**SAOUHSC_02425 UPF0457 protein SAOUHSC_02425, Staphylococcus aureus**

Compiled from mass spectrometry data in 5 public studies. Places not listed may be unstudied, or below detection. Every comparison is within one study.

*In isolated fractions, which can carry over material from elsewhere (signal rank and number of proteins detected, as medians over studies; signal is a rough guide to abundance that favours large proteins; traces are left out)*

- cultured cells, cell surface [#13 of 750 (1 study)]
- cultured cells, culture medium [#110 of 800 (1 study)]

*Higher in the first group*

- stationary phase vs exponential phase — Staphylococcus aureus NCTC8325 cultures in Mueller-Hinton broth — 3.6x (n=4)
- monensin-resistant mutant 1 vs susceptible parent strain — Staphylococcus aureus USA300 JE2 strains grown in Mueller-Hinton broth — 1.5x (n=2)
- monensin-resistant mutant 2 vs susceptible parent strain — Staphylococcus aureus USA300 JE2 strains grown in Mueller-Hinton broth — 1.7x (n=2)

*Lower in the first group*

- pknB deletion vs wild type — Staphylococcus aureus cultures exposed to acidic DMEM — 1.8x (n=4)
- A549 cell infection environment vs TSB medium — ciprofloxacin-sensitive Staphylococcus aureus (strain NCTC 8325 background) — 2.1x (n=3)

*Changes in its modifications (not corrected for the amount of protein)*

- T4 phosphorylation (Q2FW79): acidic pH 5.5 vs pH 7.4, wild type — Staphylococcus aureus NCTC 8325 cells — quantified only in WT pH 5.5 (n=4)